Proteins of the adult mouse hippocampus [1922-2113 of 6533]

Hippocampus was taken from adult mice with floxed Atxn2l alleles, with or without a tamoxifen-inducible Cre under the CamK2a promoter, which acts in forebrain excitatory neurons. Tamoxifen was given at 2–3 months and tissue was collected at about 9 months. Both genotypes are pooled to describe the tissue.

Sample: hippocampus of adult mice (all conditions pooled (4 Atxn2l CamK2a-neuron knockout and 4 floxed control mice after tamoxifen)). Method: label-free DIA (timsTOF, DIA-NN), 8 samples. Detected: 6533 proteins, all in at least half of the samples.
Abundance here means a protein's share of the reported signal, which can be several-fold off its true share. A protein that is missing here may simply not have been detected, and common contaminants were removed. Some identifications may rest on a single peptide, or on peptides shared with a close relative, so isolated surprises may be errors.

{"Rank": 1922, "Gene": "PCBD2", "Description": "", "Matched species": "", "Share (ppm)": 71, "Seen in": "8/8"}
{"Rank": 1923, "Gene": "ANKMY2", "Description": "", "Matched species": "", "Share (ppm)": 71, "Seen in": "8/8"}
{"Rank": 1924, "Gene": "TRIM32", "Description": "", "Matched species": "", "Share (ppm)": 71, "Seen in": "8/8"}
{"Rank": 1925, "Gene": "SERPINB1", "Description": "", "Matched species": "", "Share (ppm)": 71, "Seen in": "8/8"}
{"Rank": 1926, "Gene": "RBP1", "Description": "", "Matched species": "", "Share (ppm)": 71, "Seen in": "8/8"}
{"Rank": 1927, "Gene": "BOLA3", "Description": "", "Matched species": "", "Share (ppm)": 71, "Seen in": "8/8"}
{"Rank": 1928, "Gene": "MCCC2", "Description": "", "Matched species": "", "Share (ppm)": 71, "Seen in": "8/8"}
{"Rank": 1929, "Gene": "RABGGTB", "Description": "", "Matched species": "", "Share (ppm)": 71, "Seen in": "8/8"}
{"Rank": 1930, "Gene": "GLS2", "Description": "", "Matched species": "", "Share (ppm)": 71, "Seen in": "8/8"}
{"Rank": 1931, "Gene": "ADGRL3", "Description": "", "Matched species": "", "Share (ppm)": 71, "Seen in": "8/8"}
{"Rank": 1932, "Gene": "PRICKLE2", "Description": "", "Matched species": "", "Share (ppm)": 71, "Seen in": "8/8"}
{"Rank": 1933, "Gene": "KARS1", "Description": "", "Matched species": "", "Share (ppm)": 70, "Seen in": "8/8"}
{"Rank": 1934, "Gene": "NANS", "Description": "", "Matched species": "", "Share (ppm)": 70, "Seen in": "8/8"}
{"Rank": 1935, "Gene": "DAAM1", "Description": "", "Matched species": "", "Share (ppm)": 70, "Seen in": "8/8"}
{"Rank": 1936, "Gene": "SORBS1", "Description": "", "Matched species": "", "Share (ppm)": 70, "Seen in": "8/8"}
{"Rank": 1937, "Gene": "SRM", "Description": "", "Matched species": "", "Share (ppm)": 70, "Seen in": "8/8"}
{"Rank": 1938, "Gene": "EFR3B", "Description": "", "Matched species": "", "Share (ppm)": 70, "Seen in": "8/8"}
{"Rank": 1939, "Gene": "DAGLA", "Description": "", "Matched species": "", "Share (ppm)": 70, "Seen in": "8/8"}
{"Rank": 1940, "Gene": "APEX1", "Description": "", "Matched species": "", "Share (ppm)": 70, "Seen in": "8/8"}
{"Rank": 1941, "Gene": "DNAJB4", "Description": "", "Matched species": "", "Share (ppm)": 70, "Seen in": "8/8"}
{"Rank": 1942, "Gene": "CAMSAP2", "Description": "", "Matched species": "", "Share (ppm)": 70, "Seen in": "8/8"}
{"Rank": 1943, "Gene": "SYVN1", "Description": "", "Matched species": "", "Share (ppm)": 70, "Seen in": "8/8"}
{"Rank": 1944, "Gene": "Fam114a2", "Description": "F1142 protein", "Matched species": "Rhegmatorhina hoffmannsi", "Share (ppm)": 70, "Seen in": "8/8"}
{"Rank": 1945, "Gene": "PYM1", "Description": "", "Matched species": "", "Share (ppm)": 70, "Seen in": "8/8"}
{"Rank": 1946, "Gene": "SERPINH1", "Description": "", "Matched species": "", "Share (ppm)": 70, "Seen in": "8/8"}
{"Rank": 1947, "Gene": "AP3S1", "Description": "", "Matched species": "", "Share (ppm)": 70, "Seen in": "8/8"}
{"Rank": 1948, "Gene": "VPS4A", "Description": "", "Matched species": "", "Share (ppm)": 70, "Seen in": "8/8"}
{"Rank": 1949, "Gene": "HIP1", "Description": "", "Matched species": "", "Share (ppm)": 70, "Seen in": "8/8"}
{"Rank": 1950, "Gene": "ABCB7", "Description": "", "Matched species": "", "Share (ppm)": 70, "Seen in": "8/8"}
{"Rank": 1951, "Gene": "GRIN2A", "Description": "", "Matched species": "", "Share (ppm)": 70, "Seen in": "8/8"}
{"Rank": 1952, "Gene": "HEPACAM", "Description": "", "Matched species": "", "Share (ppm)": 70, "Seen in": "8/8"}
{"Rank": 1953, "Gene": "PIK3C3", "Description": "", "Matched species": "", "Share (ppm)": 69, "Seen in": "8/8"}
{"Rank": 1954, "Gene": "VGF", "Description": "", "Matched species": "", "Share (ppm)": 69, "Seen in": "8/8"}
{"Rank": 1955, "Gene": "TRNT1", "Description": "", "Matched species": "", "Share (ppm)": 69, "Seen in": "8/8"}
{"Rank": 1956, "Gene": "HNRNPH1", "Description": "", "Matched species": "", "Share (ppm)": 69, "Seen in": "8/8"}
{"Rank": 1957, "Gene": "ARMC8", "Description": "", "Matched species": "", "Share (ppm)": 69, "Seen in": "8/8"}
{"Rank": 1958, "Gene": "PRPF31", "Description": "", "Matched species": "", "Share (ppm)": 69, "Seen in": "8/8"}
{"Rank": 1959, "Gene": "TMEM178A", "Description": "Transmembrane protein 178A", "Matched species": "Apteryx mantelli", "Share (ppm)": 69, "Seen in": "8/8"}
{"Rank": 1960, "Gene": "DCTN6", "Description": "", "Matched species": "", "Share (ppm)": 69, "Seen in": "8/8"}
{"Rank": 1961, "Gene": "EEF1AKMT1", "Description": "", "Matched species": "", "Share (ppm)": 69, "Seen in": "8/8"}
{"Rank": 1962, "Gene": "SH3GL1", "Description": "", "Matched species": "", "Share (ppm)": 69, "Seen in": "8/8"}
{"Rank": 1963, "Gene": "TOM1", "Description": "", "Matched species": "", "Share (ppm)": 69, "Seen in": "8/8"}
{"Rank": 1964, "Gene": "EXOC3", "Description": "", "Matched species": "", "Share (ppm)": 69, "Seen in": "8/8"}
{"Rank": 1965, "Gene": "IARS2", "Description": "", "Matched species": "", "Share (ppm)": 69, "Seen in": "8/8"}
{"Rank": 1966, "Gene": "EIF4G3", "Description": "", "Matched species": "", "Share (ppm)": 69, "Seen in": "8/8"}
{"Rank": 1967, "Gene": "TMX2", "Description": "", "Matched species": "", "Share (ppm)": 69, "Seen in": "8/8"}
{"Rank": 1968, "Gene": "NPLOC4", "Description": "", "Matched species": "", "Share (ppm)": 69, "Seen in": "8/8"}
{"Rank": 1969, "Gene": "NIT2", "Description": "", "Matched species": "", "Share (ppm)": 69, "Seen in": "8/8"}
{"Rank": 1970, "Gene": "LYPD1", "Description": "", "Matched species": "", "Share (ppm)": 69, "Seen in": "8/8"}
{"Rank": 1971, "Gene": "STT3B", "Description": "", "Matched species": "", "Share (ppm)": 69, "Seen in": "8/8"}
{"Rank": 1972, "Gene": "ITSN1", "Description": "", "Matched species": "", "Share (ppm)": 68, "Seen in": "8/8"}
{"Rank": 1973, "Gene": "VIPAS39", "Description": "", "Matched species": "", "Share (ppm)": 68, "Seen in": "8/8"}
{"Rank": 1974, "Gene": "SMARCA2", "Description": "", "Matched species": "", "Share (ppm)": 68, "Seen in": "8/8"}
{"Rank": 1975, "Gene": "PGRMC2", "Description": "", "Matched species": "", "Share (ppm)": 68, "Seen in": "8/8"}
{"Rank": 1976, "Gene": "PYCR1", "Description": "", "Matched species": "", "Share (ppm)": 68, "Seen in": "8/8"}
{"Rank": 1977, "Gene": "GSTM2", "Description": "", "Matched species": "", "Share (ppm)": 68, "Seen in": "8/8"}
{"Rank": 1978, "Gene": "ELMO2", "Description": "", "Matched species": "", "Share (ppm)": 68, "Seen in": "8/8"}
{"Rank": 1979, "Gene": "SLC3A2", "Description": "", "Matched species": "", "Share (ppm)": 68, "Seen in": "8/8"}
{"Rank": 1980, "Gene": "TPRG1L", "Description": "", "Matched species": "", "Share (ppm)": 68, "Seen in": "8/8"}
{"Rank": 1981, "Gene": "USP47", "Description": "", "Matched species": "", "Share (ppm)": 68, "Seen in": "8/8"}
{"Rank": 1982, "Gene": "SRP9", "Description": "", "Matched species": "", "Share (ppm)": 68, "Seen in": "8/8"}
{"Rank": 1983, "Gene": "STRBP", "Description": "", "Matched species": "", "Share (ppm)": 68, "Seen in": "8/8"}
{"Rank": 1984, "Gene": "HTRA1", "Description": "", "Matched species": "", "Share (ppm)": 68, "Seen in": "8/8"}
{"Rank": 1985, "Gene": "FAM131B", "Description": "Family with sequence similarity 131 member B", "Matched species": "Papio anubis", "Share (ppm)": 67, "Seen in": "8/8"}
{"Rank": 1986, "Gene": "GABRG2", "Description": "", "Matched species": "", "Share (ppm)": 67, "Seen in": "8/8"}
{"Rank": 1987, "Gene": "NDUFA9", "Description": "", "Matched species": "", "Share (ppm)": 67, "Seen in": "8/8"}
{"Rank": 1988, "Gene": "APRT", "Description": "", "Matched species": "", "Share (ppm)": 67, "Seen in": "8/8"}
{"Rank": 1989, "Gene": "CLASP1", "Description": "", "Matched species": "", "Share (ppm)": 67, "Seen in": "8/8"}
{"Rank": 1990, "Gene": "MSI2", "Description": "", "Matched species": "", "Share (ppm)": 67, "Seen in": "8/8"}
{"Rank": 1991, "Gene": "ACSS2", "Description": "", "Matched species": "", "Share (ppm)": 67, "Seen in": "8/8"}
{"Rank": 1992, "Gene": "ACADVL", "Description": "", "Matched species": "", "Share (ppm)": 67, "Seen in": "8/8"}
{"Rank": 1993, "Gene": "OSBPL8", "Description": "", "Matched species": "", "Share (ppm)": 67, "Seen in": "8/8"}
{"Rank": 1994, "Gene": "PITPNC1", "Description": "", "Matched species": "", "Share (ppm)": 67, "Seen in": "8/8"}
{"Rank": 1995, "Gene": "SRPK2", "Description": "", "Matched species": "", "Share (ppm)": 67, "Seen in": "8/8"}
{"Rank": 1996, "Gene": "AP3M2", "Description": "", "Matched species": "", "Share (ppm)": 67, "Seen in": "8/8"}
{"Rank": 1997, "Gene": "WDR26", "Description": "", "Matched species": "", "Share (ppm)": 67, "Seen in": "8/8"}
{"Rank": 1998, "Gene": "TIAL1", "Description": "", "Matched species": "", "Share (ppm)": 67, "Seen in": "8/8"}
{"Rank": 1999, "Gene": "SAG", "Description": "", "Matched species": "", "Share (ppm)": 67, "Seen in": "5/8"}
{"Rank": 2000, "Gene": "CELF4", "Description": "", "Matched species": "", "Share (ppm)": 67, "Seen in": "8/8"}
{"Rank": 2001, "Gene": "LSM4", "Description": "", "Matched species": "", "Share (ppm)": 67, "Seen in": "8/8"}
{"Rank": 2002, "Gene": "TNK2", "Description": "", "Matched species": "", "Share (ppm)": 67, "Seen in": "8/8"}
{"Rank": 2003, "Gene": "ACIN1", "Description": "", "Matched species": "", "Share (ppm)": 67, "Seen in": "8/8"}
{"Rank": 2004, "Gene": "TPPP3", "Description": "", "Matched species": "", "Share (ppm)": 66, "Seen in": "8/8"}
{"Rank": 2005, "Gene": "MIA2", "Description": "", "Matched species": "", "Share (ppm)": 66, "Seen in": "8/8"}
{"Rank": 2006, "Gene": "GRHPR", "Description": "", "Matched species": "", "Share (ppm)": 66, "Seen in": "8/8"}
{"Rank": 2007, "Gene": "DNAJA3", "Description": "", "Matched species": "", "Share (ppm)": 66, "Seen in": "8/8"}
{"Rank": 2008, "Gene": "GCLM", "Description": "", "Matched species": "", "Share (ppm)": 66, "Seen in": "8/8"}
{"Rank": 2009, "Gene": "WASF3", "Description": "", "Matched species": "", "Share (ppm)": 66, "Seen in": "8/8"}
{"Rank": 2010, "Gene": "SLC32A1", "Description": "", "Matched species": "", "Share (ppm)": 66, "Seen in": "8/8"}
{"Rank": 2011, "Gene": "MPP1", "Description": "", "Matched species": "", "Share (ppm)": 66, "Seen in": "8/8"}
{"Rank": 2012, "Gene": "FYN", "Description": "", "Matched species": "", "Share (ppm)": 66, "Seen in": "8/8"}
{"Rank": 2013, "Gene": "LSM7", "Description": "", "Matched species": "", "Share (ppm)": 66, "Seen in": "8/8"}
{"Rank": 2014, "Gene": "ERH", "Description": "", "Matched species": "", "Share (ppm)": 66, "Seen in": "7/8"}
{"Rank": 2015, "Gene": "GLRX5", "Description": "", "Matched species": "", "Share (ppm)": 66, "Seen in": "8/8"}
{"Rank": 2016, "Gene": "ARID1B", "Description": "", "Matched species": "", "Share (ppm)": 66, "Seen in": "8/8"}
{"Rank": 2017, "Gene": "GTF2I", "Description": "", "Matched species": "", "Share (ppm)": 65, "Seen in": "8/8"}
{"Rank": 2018, "Gene": "GK", "Description": "", "Matched species": "", "Share (ppm)": 65, "Seen in": "8/8"}
{"Rank": 2019, "Gene": "CTNNBL1", "Description": "", "Matched species": "", "Share (ppm)": 65, "Seen in": "8/8"}
{"Rank": 2020, "Gene": "SNX27", "Description": "", "Matched species": "", "Share (ppm)": 65, "Seen in": "8/8"}
{"Rank": 2021, "Gene": "KMT2D", "Description": "", "Matched species": "", "Share (ppm)": 65, "Seen in": "8/8"}
{"Rank": 2022, "Gene": "RAB8A", "Description": "", "Matched species": "", "Share (ppm)": 65, "Seen in": "8/8"}
{"Rank": 2023, "Gene": "FGFR1OP2", "Description": "", "Matched species": "", "Share (ppm)": 65, "Seen in": "8/8"}
{"Rank": 2024, "Gene": "EVL", "Description": "", "Matched species": "", "Share (ppm)": 65, "Seen in": "8/8"}
{"Rank": 2025, "Gene": "SDHAF4", "Description": "", "Matched species": "", "Share (ppm)": 65, "Seen in": "8/8"}
{"Rank": 2026, "Gene": "NT5C", "Description": "", "Matched species": "", "Share (ppm)": 65, "Seen in": "8/8"}
{"Rank": 2027, "Gene": "GART", "Description": "", "Matched species": "", "Share (ppm)": 65, "Seen in": "8/8"}
{"Rank": 2028, "Gene": "ITGAV", "Description": "", "Matched species": "", "Share (ppm)": 65, "Seen in": "8/8"}
{"Rank": 2029, "Gene": "HMGB2", "Description": "", "Matched species": "", "Share (ppm)": 65, "Seen in": "8/8"}
{"Rank": 2030, "Gene": "PTPRD", "Description": "", "Matched species": "", "Share (ppm)": 65, "Seen in": "8/8"}
{"Rank": 2031, "Gene": "ZRANB2", "Description": "", "Matched species": "", "Share (ppm)": 65, "Seen in": "8/8"}
{"Rank": 2032, "Gene": "CDH2", "Description": "", "Matched species": "", "Share (ppm)": 65, "Seen in": "8/8"}
{"Rank": 2033, "Gene": "CSTF2", "Description": "", "Matched species": "", "Share (ppm)": 65, "Seen in": "8/8"}
{"Rank": 2034, "Gene": "CDC42BPB", "Description": "", "Matched species": "", "Share (ppm)": 65, "Seen in": "8/8"}
{"Rank": 2035, "Gene": "TMEFF2", "Description": "", "Matched species": "", "Share (ppm)": 65, "Seen in": "8/8"}
{"Rank": 2036, "Gene": "IGFBP5", "Description": "", "Matched species": "", "Share (ppm)": 65, "Seen in": "8/8"}
{"Rank": 2037, "Gene": "ISOC2", "Description": "", "Matched species": "", "Share (ppm)": 65, "Seen in": "8/8"}
{"Rank": 2038, "Gene": "AGAP1", "Description": "", "Matched species": "", "Share (ppm)": 65, "Seen in": "8/8"}
{"Rank": 2039, "Gene": "KALRN", "Description": "", "Matched species": "", "Share (ppm)": 65, "Seen in": "8/8"}
{"Rank": 2040, "Gene": "AGTPBP1", "Description": "", "Matched species": "", "Share (ppm)": 65, "Seen in": "8/8"}
{"Rank": 2041, "Gene": "PADI2", "Description": "", "Matched species": "", "Share (ppm)": 65, "Seen in": "8/8"}
{"Rank": 2042, "Gene": "AP1S1", "Description": "", "Matched species": "", "Share (ppm)": 65, "Seen in": "8/8"}
{"Rank": 2043, "Gene": "ZNRD2", "Description": "", "Matched species": "", "Share (ppm)": 65, "Seen in": "8/8"}
{"Rank": 2044, "Gene": "SPRYD7", "Description": "", "Matched species": "", "Share (ppm)": 64, "Seen in": "8/8"}
{"Rank": 2045, "Gene": "PRPF8", "Description": "", "Matched species": "", "Share (ppm)": 64, "Seen in": "8/8"}
{"Rank": 2046, "Gene": "CALCOCO1", "Description": "", "Matched species": "", "Share (ppm)": 64, "Seen in": "8/8"}
{"Rank": 2047, "Gene": "EML1", "Description": "", "Matched species": "", "Share (ppm)": 64, "Seen in": "8/8"}
{"Rank": 2048, "Gene": "SPECC1", "Description": "", "Matched species": "", "Share (ppm)": 64, "Seen in": "8/8"}
{"Rank": 2049, "Gene": "PLCL2", "Description": "", "Matched species": "", "Share (ppm)": 64, "Seen in": "8/8"}
{"Rank": 2050, "Gene": "HCFC1", "Description": "", "Matched species": "", "Share (ppm)": 64, "Seen in": "8/8"}
{"Rank": 2051, "Gene": "PRXL2A", "Description": "", "Matched species": "", "Share (ppm)": 64, "Seen in": "8/8"}
{"Rank": 2052, "Gene": "OSBP2", "Description": "", "Matched species": "", "Share (ppm)": 64, "Seen in": "8/8"}
{"Rank": 2053, "Gene": "ELAVL3", "Description": "", "Matched species": "", "Share (ppm)": 64, "Seen in": "8/8"}
{"Rank": 2054, "Gene": "SRP54", "Description": "", "Matched species": "", "Share (ppm)": 64, "Seen in": "8/8"}
{"Rank": 2055, "Gene": "ICAM5", "Description": "", "Matched species": "", "Share (ppm)": 64, "Seen in": "8/8"}
{"Rank": 2056, "Gene": "PLBD2", "Description": "", "Matched species": "", "Share (ppm)": 64, "Seen in": "8/8"}
{"Rank": 2057, "Gene": "HDGFL3", "Description": "", "Matched species": "", "Share (ppm)": 64, "Seen in": "8/8"}
{"Rank": 2058, "Gene": "FN3KRP", "Description": "", "Matched species": "", "Share (ppm)": 64, "Seen in": "8/8"}
{"Rank": 2059, "Gene": "ARFGEF2", "Description": "", "Matched species": "", "Share (ppm)": 64, "Seen in": "8/8"}
{"Rank": 2060, "Gene": "DPP3", "Description": "", "Matched species": "", "Share (ppm)": 64, "Seen in": "8/8"}
{"Rank": 2061, "Gene": "SNX5", "Description": "", "Matched species": "", "Share (ppm)": 64, "Seen in": "8/8"}
{"Rank": 2062, "Gene": "MECR", "Description": "", "Matched species": "", "Share (ppm)": 64, "Seen in": "8/8"}
{"Rank": 2063, "Gene": "ATP5IF1", "Description": "", "Matched species": "", "Share (ppm)": 64, "Seen in": "8/8"}
{"Rank": 2064, "Gene": "PTK2", "Description": "", "Matched species": "", "Share (ppm)": 64, "Seen in": "8/8"}
{"Rank": 2065, "Gene": "G3BP1", "Description": "", "Matched species": "", "Share (ppm)": 63, "Seen in": "8/8"}
{"Rank": 2066, "Gene": "GATAD2B", "Description": "", "Matched species": "", "Share (ppm)": 63, "Seen in": "8/8"}
{"Rank": 2067, "Gene": "SETD3", "Description": "", "Matched species": "", "Share (ppm)": 63, "Seen in": "8/8"}
{"Rank": 2068, "Gene": "DIAPH1", "Description": "", "Matched species": "", "Share (ppm)": 63, "Seen in": "8/8"}
{"Rank": 2069, "Gene": "ERI3", "Description": "", "Matched species": "", "Share (ppm)": 63, "Seen in": "8/8"}
{"Rank": 2070, "Gene": "AMT", "Description": "", "Matched species": "", "Share (ppm)": 63, "Seen in": "8/8"}
{"Rank": 2071, "Gene": "SLC6A4", "Description": "", "Matched species": "", "Share (ppm)": 63, "Seen in": "8/8"}
{"Rank": 2072, "Gene": "BAG6", "Description": "", "Matched species": "", "Share (ppm)": 63, "Seen in": "8/8"}
{"Rank": 2073, "Gene": "TACC1", "Description": "", "Matched species": "", "Share (ppm)": 63, "Seen in": "8/8"}
{"Rank": 2074, "Gene": "PHKB", "Description": "", "Matched species": "", "Share (ppm)": 63, "Seen in": "8/8"}
{"Rank": 2075, "Gene": "ZFYVE1", "Description": "", "Matched species": "", "Share (ppm)": 63, "Seen in": "8/8"}
{"Rank": 2076, "Gene": "VCPIP1", "Description": "", "Matched species": "", "Share (ppm)": 63, "Seen in": "8/8"}
{"Rank": 2077, "Gene": "SYNE1", "Description": "", "Matched species": "", "Share (ppm)": 63, "Seen in": "8/8"}
{"Rank": 2078, "Gene": "LARS1", "Description": "", "Matched species": "", "Share (ppm)": 63, "Seen in": "8/8"}
{"Rank": 2079, "Gene": "EML2", "Description": "", "Matched species": "", "Share (ppm)": 63, "Seen in": "8/8"}
{"Rank": 2080, "Gene": "ABCF3", "Description": "", "Matched species": "", "Share (ppm)": 63, "Seen in": "8/8"}
{"Rank": 2081, "Gene": "SSR4", "Description": "", "Matched species": "", "Share (ppm)": 62, "Seen in": "8/8"}
{"Rank": 2082, "Gene": "PRMT8", "Description": "", "Matched species": "", "Share (ppm)": 62, "Seen in": "8/8"}
{"Rank": 2083, "Gene": "HNRNPH3", "Description": "", "Matched species": "", "Share (ppm)": 62, "Seen in": "8/8"}
{"Rank": 2084, "Gene": "GNAL", "Description": "", "Matched species": "", "Share (ppm)": 62, "Seen in": "8/8"}
{"Rank": 2085, "Gene": "FLNB", "Description": "", "Matched species": "", "Share (ppm)": 62, "Seen in": "8/8"}
{"Rank": 2086, "Gene": "TSC22D3", "Description": "", "Matched species": "", "Share (ppm)": 62, "Seen in": "8/8"}
{"Rank": 2087, "Gene": "SERPINC1", "Description": "", "Matched species": "", "Share (ppm)": 62, "Seen in": "8/8"}
{"Rank": 2088, "Gene": "DYNC1LI2", "Description": "", "Matched species": "", "Share (ppm)": 62, "Seen in": "8/8"}
{"Rank": 2089, "Gene": "DCAKD", "Description": "", "Matched species": "", "Share (ppm)": 62, "Seen in": "8/8"}
{"Rank": 2090, "Gene": "ELMOD1", "Description": "", "Matched species": "", "Share (ppm)": 62, "Seen in": "8/8"}
{"Rank": 2091, "Gene": "ECI2", "Description": "", "Matched species": "", "Share (ppm)": 62, "Seen in": "8/8"}
{"Rank": 2092, "Gene": "HACD3", "Description": "", "Matched species": "", "Share (ppm)": 62, "Seen in": "8/8"}
{"Rank": 2093, "Gene": "PLXNA2", "Description": "", "Matched species": "", "Share (ppm)": 62, "Seen in": "8/8"}
{"Rank": 2094, "Gene": "ATP2C1", "Description": "", "Matched species": "", "Share (ppm)": 62, "Seen in": "8/8"}
{"Rank": 2095, "Gene": "OPLAH", "Description": "", "Matched species": "", "Share (ppm)": 62, "Seen in": "8/8"}
{"Rank": 2096, "Gene": "PLCH2", "Description": "", "Matched species": "", "Share (ppm)": 62, "Seen in": "8/8"}
{"Rank": 2097, "Gene": "ASPHD2", "Description": "", "Matched species": "", "Share (ppm)": 62, "Seen in": "8/8"}
{"Rank": 2098, "Gene": "CAMK1", "Description": "", "Matched species": "", "Share (ppm)": 62, "Seen in": "8/8"}
{"Rank": 2099, "Gene": "LAMC1", "Description": "", "Matched species": "", "Share (ppm)": 62, "Seen in": "8/8"}
{"Rank": 2100, "Gene": "CRTC1", "Description": "", "Matched species": "", "Share (ppm)": 62, "Seen in": "8/8"}
{"Rank": 2101, "Gene": "SLC12A6", "Description": "", "Matched species": "", "Share (ppm)": 62, "Seen in": "8/8"}
{"Rank": 2102, "Gene": "PPP1R2", "Description": "", "Matched species": "", "Share (ppm)": 61, "Seen in": "8/8"}
{"Rank": 2103, "Gene": "ZZEF1", "Description": "", "Matched species": "", "Share (ppm)": 61, "Seen in": "8/8"}
{"Rank": 2104, "Gene": "PRPS2", "Description": "", "Matched species": "", "Share (ppm)": 61, "Seen in": "8/8"}
{"Rank": 2105, "Gene": "RAE1", "Description": "", "Matched species": "", "Share (ppm)": 61, "Seen in": "8/8"}
{"Rank": 2106, "Gene": "EHD4", "Description": "", "Matched species": "", "Share (ppm)": 61, "Seen in": "8/8"}
{"Rank": 2107, "Gene": "SRC", "Description": "", "Matched species": "", "Share (ppm)": 61, "Seen in": "8/8"}
{"Rank": 2108, "Gene": "PMPCA", "Description": "", "Matched species": "", "Share (ppm)": 61, "Seen in": "8/8"}
{"Rank": 2109, "Gene": "ERGIC1", "Description": "", "Matched species": "", "Share (ppm)": 61, "Seen in": "8/8"}
{"Rank": 2110, "Gene": "CHMP7", "Description": "", "Matched species": "", "Share (ppm)": 61, "Seen in": "8/8"}
{"Rank": 2111, "Gene": "MARK4", "Description": "", "Matched species": "", "Share (ppm)": 61, "Seen in": "8/8"}
{"Rank": 2112, "Gene": "ETHE1", "Description": "", "Matched species": "", "Share (ppm)": 61, "Seen in": "8/8"}
{"Rank": 2113, "Gene": "PARD3", "Description": "", "Matched species": "", "Share (ppm)": 61, "Seen in": "8/8"}